Zea mays PCNA, Proliferating cell nuclear antigen

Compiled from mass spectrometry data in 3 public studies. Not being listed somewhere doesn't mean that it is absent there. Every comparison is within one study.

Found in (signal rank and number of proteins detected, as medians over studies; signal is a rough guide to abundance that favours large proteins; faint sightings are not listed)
• root (Zea mays with Herbaspirillum seropedicae) [#220 of 1000 (1 study)]
• root [#330 of 1600 (2 studies, 250 to 410)]
• leaf [#630 of 1500 (1 study)]